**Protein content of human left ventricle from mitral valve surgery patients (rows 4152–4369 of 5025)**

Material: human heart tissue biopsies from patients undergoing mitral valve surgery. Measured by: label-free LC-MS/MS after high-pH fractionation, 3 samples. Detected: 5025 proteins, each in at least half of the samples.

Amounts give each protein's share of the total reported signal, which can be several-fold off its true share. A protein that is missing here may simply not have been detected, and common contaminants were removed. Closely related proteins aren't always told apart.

AHSP (Alpha-hemoglobin-stabilizing protein) [Q9NZD4]: 2.3 ppm; SLC27A4 (Long-chain fatty acid transport protein 4) [Q6P1M0]: 2.3 ppm; CPN2 (Carboxypeptidase N subunit 2) [P22792]: 2.3 ppm; SLC9A1 (Sodium/hydrogen exchanger 1) [P19634]: 2.3 ppm; MSH6 (DNA mismatch repair protein Msh6) [P52701]: 2.3 ppm; RRP12 (RRP12-like protein) [Q5JTH9]: 2.3 ppm; SPTLC1 (Serine palmitoyltransferase 1) [O15269]: 2.3 ppm; ERGIC2 (Endoplasmic reticulum-Golgi intermediate compartment protein 2) [Q96RQ1]: 2.3 ppm; CD300LG (CMRF35-like molecule 9) [Q6UXG3]: 2.3 ppm; PLXDC2 (Plexin domain-containing protein 2) [Q6UX71]: 2.3 ppm; WDR12 (Ribosome biogenesis protein WDR12) [Q9GZL7]: 2.3 ppm; AKAP6 (A-kinase anchor protein 6) [Q13023]: 2.3 ppm; PARP4 (Protein mono-ADP-ribosyltransferase PARP4) [Q9UKK3]: 2.2 ppm; PRPF40A (PRP40 pre-mRNA processing factor 40 homolog A (S. cerevisiae)) [ENSP00000386458]: 2.2 ppm; MTFP1 (Mitochondrial fission process protein 1) [Q9UDX5]: 2.2 ppm; GMFG (Glia maturation factor gamma) [O60234]: 2.2 ppm; UBR2 (E3 ubiquitin-protein ligase UBR2) [Q8IWV8]: 2.2 ppm; HIKESHI (Protein Hikeshi) [Q53FT3]: 2.2 ppm; EFNB1 (Ephrin-B1) [P98172]: 2.2 ppm; SIK3 (Serine/threonine-protein kinase SIK3) [Q9Y2K2]: 2.2 ppm; GTF2F2 (General transcription factor IIF subunit 2) [P13984]: 2.2 ppm; PLEKHF2 (Pleckstrin homology domain-containing family F member 2) [Q9H8W4]: 2.2 ppm; HEG1 (Protein HEG homolog 1) [Q9ULI3]: 2.2 ppm; NEMF (Ribosome quality control complex subunit NEMF) [O60524]: 2.2 ppm; SLTM (SAFB-like transcription modulator) [Q9NWH9]: 2.2 ppm; OSGEP (tRNA N6-adenosine threonylcarbamoyltransferase) [Q9NPF4]: 2.2 ppm.
CFP (Properdin) [P27918]: 2.2 ppm; DPH2 (2-(3-amino-3-carboxypropyl)histidine synthase subunit 2) [Q9BQC3]: 2.2 ppm; MGME1 (Mitochondrial genome maintenance exonuclease 1) [Q9BQP7]: 2.2 ppm, seen in 2 of 3; SF3B6 (Splicing factor 3B subunit 6) [Q9Y3B4]: 2.2 ppm; STX11 (Syntaxin-11) [O75558]: 2.2 ppm, seen in 2 of 3; MYEF2 (myelin expression factor 2) [ENSP00000316950]: 2.2 ppm; DDX39A (ATP-dependent RNA helicase DDX39A) [O00148]: 2.2 ppm; PECR (Peroxisomal trans-2-enoyl-CoA reductase) [Q9BY49]: 2.2 ppm; ARHGAP18 (Rho GTPase-activating protein 18) [Q8N392]: 2.2 ppm; TRAPPC2L (Trafficking protein particle complex subunit 2-like protein) [Q9UL33]: 2.2 ppm; CDC42BPA (Serine/threonine-protein kinase MRCK alpha) [Q5VT25]: 2.2 ppm; PPP1R13B (Apoptosis-stimulating of p53 protein 1) [Q96KQ4]: 2.2 ppm; TMED2 (Transmembrane emp24 domain-containing protein 2) [Q15363]: 2.2 ppm, seen in 2 of 3; SNAPIN (SNARE-associated protein Snapin) [O95295]: 2.2 ppm; AMZ2 (Archaemetzincin-2) [Q86W34]: 2.2 ppm, seen in 2 of 3; MMP2 (72 kDa type IV collagenase) [P08253]: 2.2 ppm; TMED8 (Protein TMED8) [Q6PL24]: 2.2 ppm, seen in 2 of 3; ALAS1 (5-aminolevulinate synthase, non-specific, mitochondrial) [P13196]: 2.2 ppm; MYO1D (Unconventional myosin-Id) [O94832]: 2.2 ppm, seen in 2 of 3; PPIC (Peptidyl-prolyl cis-trans isomerase C) [P45877]: 2.2 ppm; ATP6AP2 (ATPase, H+ transporting, lysosomal accessory protein 2) [ENSP00000367697]: 2.2 ppm; PPDPF (Pancreatic progenitor cell differentiation and proliferation factor) [Q9H3Y8]: 2.2 ppm; ARHGEF11 (Rho guanine nucleotide exchange factor 11) [O15085]: 2.2 ppm; MYH2 (Myosin-2) [Q9UKX2]: 2.1 ppm, seen in 2 of 3; TFEB (transcription factor EB) [ENSP00000351742]: 2.1 ppm; FAM234A (Protein FAM234A) [Q9H0X4]: 2.1 ppm.
ERMP1 (Endoplasmic reticulum metallopeptidase 1) [Q7Z2K6]: 2.1 ppm, seen in 2 of 3; ABCD2 (ATP-binding cassette sub-family D member 2) [Q9UBJ2]: 2.1 ppm; PARP9 (Protein mono-ADP-ribosyltransferase PARP9) [Q8IXQ6]: 2.1 ppm; SLC25A22 (Mitochondrial glutamate carrier 1) [Q9H936]: 2.1 ppm; PSMB9 (Proteasome subunit beta type-9) [P28065]: 2.1 ppm; GTPBP3 (5-taurinomethyluridine-[tRNA] synthase subunit GTPB3, mitochondrial) [Q969Y2]: 2.1 ppm; NUDT1 (Oxidized purine nucleoside triphosphate hydrolase) [P36639]: 2.1 ppm, seen in 2 of 3; NCOR1 (Nuclear receptor corepressor 1) [O75376]: 2.1 ppm, seen in 2 of 3; PTRH1 (Peptidyl-tRNA hydrolase) [Q86Y79]: 2.1 ppm; SH3BGRL2 (SH3 domain-binding glutamic acid-rich-like protein 2) [Q9UJC5]: 2.1 ppm, seen in 2 of 3; RAB8B (Ras-related protein Rab-8B) [Q92930]: 2.1 ppm; MKNK1 (MAP kinase interacting serine/threonine kinase 1) [ENSP00000361014]: 2.1 ppm; TRMT1 (tRNA (guanine(26)-N(2))-dimethyltransferase) [Q9NXH9]: 2.1 ppm; CDK16 (Cyclin-dependent kinase 16) [Q00536]: 2.1 ppm; CCNY (Cyclin-Y) [Q8ND76]: 2.1 ppm; PRKAR1B (cAMP-dependent protein kinase type I-beta regulatory subunit) [P31321]: 2.1 ppm; HLCS (Biotin--protein ligase) [P50747]: 2.1 ppm, seen in 2 of 3; CMTR1 (Cap-specific mRNA (nucleoside-2'-O-)-methyltransferase 1) [Q8N1G2]: 2.1 ppm; MRPL42 (Large ribosomal subunit protein mL42) [Q9Y6G3]: 2.1 ppm, seen in 2 of 3; GABARAP (Gamma-aminobutyric acid receptor-associated protein) [O95166]: 2.1 ppm; TBC1D9B (TBC1 domain family member 9B) [Q66K14]: 2.1 ppm, seen in 2 of 3; NEGR1 (Neuronal growth regulator 1) [Q7Z3B1]: 2.1 ppm, seen in 2 of 3; MTURN (Maturin) [Q8N3F0]: 2.1 ppm; COPZ2 (Coatomer subunit zeta-2) [Q9P299]: 2.1 ppm; HMGN1 (Non-histone chromosomal protein HMG-14) [P05114]: 2.1 ppm, seen in 2 of 3; ADCY9 (Adenylate cyclase type 9) [O60503]: 2.1 ppm, seen in 2 of 3.
L1CAM (Neural cell adhesion molecule L1) [P32004]: 2.1 ppm, seen in 2 of 3; PRPF3 (U4/U6 small nuclear ribonucleoprotein Prp3) [O43395]: 2.1 ppm; CAPN7 (Calpain-7) [Q9Y6W3]: 2.1 ppm; BORCS5 (BLOC-1-related complex subunit 5) [Q969J3]: 2.1 ppm; F11 (Coagulation factor XI) [P03951]: 2.1 ppm, seen in 2 of 3; ARL2BP (ADP-ribosylation factor-like protein 2-binding protein) [Q9Y2Y0]: 2 ppm; OS9 (Protein OS-9) [Q13438]: 2 ppm; MCM3 (DNA replication licensing factor MCM3) [P25205]: 2 ppm; MBP (Myelin basic protein) [P02686]: 2 ppm, seen in 2 of 3; CAPS (calcyphosine) [ENSP00000484912]: 2 ppm; AAMP (Angio-associated migratory cell protein) [Q13685]: 2 ppm; HSF1 (Heat shock factor protein 1) [Q00613]: 2 ppm; TM7SF2 (Delta(14)-sterol reductase TM7SF2) [O76062]: 2 ppm; TOMM7 (Mitochondrial import receptor subunit TOM7 homolog) [Q9P0U1]: 2 ppm, seen in 2 of 3; POLR2L (DNA-directed RNA polymerases I, II, and III subunit RPABC5) [P62875]: 2 ppm; RUSF1 (RUS family member 1) [Q96GQ5]: 2 ppm; CETN2 (Centrin-2) [P41208]: 2 ppm, seen in 2 of 3; MELTF (Melanotransferrin) [P08582]: 2 ppm; VPS13D (Intermembrane lipid transfer protein VPS13D) [Q5THJ4]: 2 ppm; NHP2 (H/ACA ribonucleoprotein complex subunit 2) [Q9NX24]: 2 ppm; KLC2 (Kinesin light chain 2) [Q9H0B6]: 2 ppm; ARF5 (ADP-ribosylation factor 5) [P84085]: 2 ppm, seen in 2 of 3; SAP18 (Histone deacetylase complex subunit SAP18) [O00422]: 2 ppm, seen in 2 of 3; SYMPK (Symplekin) [Q92797]: 2 ppm; AACS (Acetoacetyl-CoA synthetase) [Q86V21]: 2 ppm; TXNDC15 (Thioredoxin domain-containing protein 15) [Q96J42]: 2 ppm.
TRIP12 (E3 ubiquitin-protein ligase TRIP12) [Q14669]: 2 ppm; PDE6D (Retinal rod rhodopsin-sensitive cGMP 3',5'-cyclic phosphodiesterase subunit delta) [O43924]: 2 ppm; EMC3 (ER membrane protein complex subunit 3) [Q9P0I2]: 2 ppm; TRA2A (Transformer-2 protein homolog alpha) [Q13595]: 2 ppm; IGFBP6 (Insulin-like growth factor-binding protein 6) [P24592]: 2 ppm, seen in 2 of 3; UBTF (Nucleolar transcription factor 1) [P17480]: 2 ppm; SCAMP2 (Secretory carrier-associated membrane protein 2) [O15127]: 2 ppm, seen in 2 of 3; TRAF6 (TNF receptor-associated factor 6) [Q9Y4K3]: 2 ppm; VPS52 (Vacuolar protein sorting-associated protein 52 homolog) [Q8N1B4]: 2 ppm; RBMS1 (RNA-binding motif, single-stranded-interacting protein 1) [P29558]: 2 ppm, seen in 2 of 3; HDAC1 (Histone deacetylase 1) [Q13547]: 2 ppm; GET4 (Golgi to ER traffic protein 4 homolog) [Q7L5D6]: 1.9 ppm; KCTD10/TNFAIP1 (BTB/POZ domain-containing adapter for CUL3-mediated RhoA degradation protein 3) [Q9H3F6]: 1.9 ppm; CTNNBL1 (Beta-catenin-like protein 1) [Q8WYA6]: 1.9 ppm; RRM2B (Ribonucleoside-diphosphate reductase subunit M2 B) [Q7LG56]: 1.9 ppm, seen in 2 of 3; ASPG (60 kDa lysophospholipase) [Q86U10]: 1.9 ppm, seen in 2 of 3; FAM50A (Protein FAM50A) [Q14320]: 1.9 ppm; COMMD7 (COMM domain-containing protein 7) [Q86VX2]: 1.9 ppm; EGFR (Epidermal growth factor receptor) [P00533]: 1.9 ppm; MINPP1 (Multiple inositol polyphosphate phosphatase 1) [Q9UNW1]: 1.9 ppm; HEMK2 (Methyltransferase HEMK2) [Q9Y5N5]: 1.9 ppm; CSTF1 (Cleavage stimulation factor subunit 1) [Q05048]: 1.9 ppm; H1-1 (Histone H1.1) [Q02539]: 1.9 ppm; NCDN (Neurochondrin) [Q9UBB6]: 1.9 ppm; MT-CO1 (Cytochrome c oxidase subunit 1) [P00395]: 1.9 ppm, seen in 2 of 3; OCIAD2 (OCIA domain-containing protein 2) [Q56VL3]: 1.9 ppm.
VAMP5 (Vesicle-associated membrane protein 5) [O95183]: 1.9 ppm; RPRD1A (Regulation of nuclear pre-mRNA domain-containing protein 1A) [Q96P16]: 1.9 ppm; ARHGEF17 (Rho guanine nucleotide exchange factor 17) [Q96PE2]: 1.9 ppm, seen in 2 of 3; PLXNA4 (Plexin-A4) [Q9HCM2]: 1.9 ppm, seen in 2 of 3; LUC7L3 (Luc7-like protein 3) [O95232]: 1.9 ppm; PLA2G4C (Cytosolic phospholipase A2 gamma) [Q9UP65]: 1.9 ppm; MTMR1 (Phosphatidylinositol-3-phosphate phosphatase MTMR1) [Q13613]: 1.9 ppm; ITGB3 (Integrin beta-3) [P05106]: 1.9 ppm; PHKG2 (Phosphorylase b kinase gamma catalytic chain, liver/testis isoform) [P15735]: 1.9 ppm; BORCS8 (BLOC-1-related complex subunit 8) [Q96FH0]: 1.9 ppm; ITCH (itchy E3 ubiquitin protein ligase) [ENSP00000480499]: 1.9 ppm; SUGCT (Succinyl-CoA:glutarate CoA-transferase) [Q9HAC7]: 1.9 ppm; TM9SF4 (Transmembrane 9 superfamily member 4) [Q92544]: 1.9 ppm; GASK1B (Golgi-associated kinase 1B) [Q6UWH4]: 1.9 ppm; CCND2 (G1/S-specific cyclin-D2) [P30279]: 1.9 ppm; TMOD2 (Tropomodulin-2) [Q9NZR1]: 1.9 ppm, seen in 2 of 3; NEFM (Neurofilament medium polypeptide) [P07197]: 1.9 ppm, seen in 2 of 3; MYO6 (Unconventional myosin-VI) [Q9UM54]: 1.9 ppm, seen in 2 of 3; PPP6R1 (Serine/threonine-protein phosphatase 6 regulatory subunit 1) [Q9UPN7]: 1.9 ppm; IL16 (interleukin 16) [ENSP00000302935]: 1.9 ppm, seen in 2 of 3; SLC4A1AP (solute carrier family 4 (anion exchanger), member 1, adaptor protein) [ENSP00000479964]: 1.9 ppm; ITFG1 (T-cell immunomodulatory protein) [Q8TB96]: 1.9 ppm; CD38 (ADP-ribosyl cyclase/cyclic ADP-ribose hydrolase 1) [P28907]: 1.9 ppm; TCF25 (Ribosome quality control complex subunit TCF25) [Q9BQ70]: 1.9 ppm; USP25 (Ubiquitin carboxyl-terminal hydrolase 25) [Q9UHP3]: 1.9 ppm; GALNS (N-acetylgalactosamine-6-sulfatase) [P34059]: 1.9 ppm.
PDZD11 (PDZ domain-containing protein 11) [Q5EBL8]: 1.9 ppm, seen in 2 of 3; ANPEP (Aminopeptidase N) [P15144]: 1.9 ppm, seen in 2 of 3; IDI1 (Isopentenyl-diphosphate Delta-isomerase 1) [Q13907]: 1.9 ppm; C1QA (Complement C1q subcomponent subunit A) [P02745]: 1.9 ppm, seen in 2 of 3; BSDC1 (BSD domain-containing protein 1) [Q9NW68]: 1.9 ppm; TBK1 (Serine/threonine-protein kinase TBK1) [Q9UHD2]: 1.8 ppm; RIPOR1 (Rho family-interacting cell polarization regulator 1) [Q6ZS17]: 1.8 ppm; PEX5 (peroxisomal biogenesis factor 5) [ENSP00000391601]: 1.8 ppm; FGFR1 (fibroblast growth factor receptor 1) [ENSP00000393312]: 1.8 ppm, seen in 2 of 3; LEMD3 (Inner nuclear membrane protein Man1) [Q9Y2U8]: 1.8 ppm, seen in 2 of 3; HGH1 (Protein HGH1 homolog) [Q9BTY7]: 1.8 ppm, seen in 2 of 3; HMGN5 (High mobility group nucleosome-binding domain-containing protein 5) [P82970]: 1.8 ppm; KBTBD11 (Kelch repeat and BTB domain-containing protein 11) [O94819]: 1.8 ppm; ENY2 (Transcription and mRNA export factor ENY2) [Q9NPA8]: 1.8 ppm, seen in 2 of 3; ARFGAP1 (ADP-ribosylation factor GTPase-activating protein 1) [Q8N6T3]: 1.8 ppm; TUBGCP3 (Gamma-tubulin complex component 3) [Q96CW5]: 1.8 ppm, seen in 2 of 3; COPS7B (COP9 signalosome complex subunit 7b) [Q9H9Q2]: 1.8 ppm, seen in 2 of 3; ZC3H7B (Zinc finger CCCH domain-containing protein 7B) [Q9UGR2]: 1.8 ppm; CASP3 (Caspase-3) [P42574]: 1.8 ppm; ELP4 (elongator acetyltransferase complex subunit 4) [ENSP00000379267]: 1.8 ppm; FGD4 (FYVE, RhoGEF and PH domain-containing protein 4) [Q96M96]: 1.8 ppm; WDR47 (WD repeat-containing protein 47) [O94967]: 1.8 ppm; CCDC186 (Coiled-coil domain-containing protein 186) [Q7Z3E2]: 1.8 ppm, seen in 2 of 3; C3orf33 (Protein C3orf33) [Q6P1S2]: 1.8 ppm; TRMT2B (tRNA (uracil-5-)-methyltransferase homolog B) [Q96GJ1]: 1.8 ppm; GSDMD (Gasdermin-D) [P57764]: 1.8 ppm.
TMUB1 (Transmembrane and ubiquitin-like domain-containing protein 1) [Q9BVT8]: 1.8 ppm; FABP6 (Gastrotropin) [P51161]: 1.8 ppm; XIAP (E3 ubiquitin-protein ligase XIAP) [P98170]: 1.8 ppm; PDS5A (Sister chromatid cohesion protein PDS5 homolog A) [Q29RF7]: 1.8 ppm; NXN (Nucleoredoxin) [Q6DKJ4]: 1.8 ppm, seen in 2 of 3; TOP1 (DNA topoisomerase 1) [P11387]: 1.8 ppm, seen in 2 of 3; GBF1 (Golgi-specific brefeldin A-resistance guanine nucleotide exchange factor 1) [Q92538]: 1.8 ppm; SART1 (U4/U6.U5 tri-snRNP-associated protein 1) [O43290]: 1.8 ppm; PQBP1 (Polyglutamine-binding protein 1) [O60828]: 1.8 ppm; GNPNAT1 (Glucosamine 6-phosphate N-acetyltransferase) [Q96EK6]: 1.8 ppm; PRORP (Mitochondrial ribonuclease P catalytic subunit) [O15091]: 1.8 ppm; EFR3A (Protein EFR3 homolog A) [Q14156]: 1.8 ppm; ANKRD17 (Ankyrin repeat domain-containing protein 17) [O75179]: 1.8 ppm; RPS6KA5 (Ribosomal protein S6 kinase alpha-5) [O75582]: 1.8 ppm; DRAP1 (Dr1-associated corepressor) [Q14919]: 1.8 ppm; SBF1 (Myotubularin-related protein 5) [O95248]: 1.8 ppm; FETUB (Fetuin-B) [Q9UGM5]: 1.8 ppm; RAB13 (Ras-related protein Rab-13) [P51153]: 1.8 ppm; LIN7A (Protein lin-7 homolog A) [O14910]: 1.8 ppm, seen in 2 of 3; RNASE1 (Ribonuclease pancreatic) [P07998]: 1.7 ppm; APBB1 (Amyloid beta precursor protein binding family B member 1) [O00213]: 1.7 ppm; SARM1 (NAD(+) hydrolase SARM1) [Q6SZW1]: 1.7 ppm; RPL37 (Large ribosomal subunit protein eL37) [P61927]: 1.7 ppm, seen in 2 of 3; CCDC12 (coiled-coil domain containing 12) [ENSP00000292314]: 1.7 ppm; MPRIP (Myosin phosphatase Rho-interacting protein) [Q6WCQ1]: 1.7 ppm, seen in 2 of 3; GATAD2B (Transcriptional repressor p66-beta) [Q8WXI9]: 1.7 ppm.
TAP2 (transporter 2, ATP-binding cassette, sub-family B (MDR/TAP)) [ENSP00000364034]: 1.7 ppm; METTL3 (N(6)-adenosine-methyltransferase catalytic subunit METTL3) [Q86U44]: 1.7 ppm, seen in 2 of 3; HSPA14 (Heat shock 70 kDa protein 14) [Q0VDF9]: 1.7 ppm; GFOD1 (Glucose-fructose oxidoreductase domain-containing protein 1) [Q9NXC2]: 1.7 ppm; DIRAS1 (GTP-binding protein Di-Ras1) [O95057]: 1.7 ppm; PRAF2 (PRA1 family protein 2) [O60831]: 1.7 ppm; ENPEP (Glutamyl aminopeptidase) [Q07075]: 1.7 ppm; PPIG (Peptidyl-prolyl cis-trans isomerase G) [Q13427]: 1.7 ppm; NUP43 (Nucleoporin Nup43) [Q8NFH3]: 1.7 ppm, seen in 2 of 3; CROT (Peroxisomal carnitine O-octanoyltransferase) [Q9UKG9]: 1.7 ppm, seen in 2 of 3.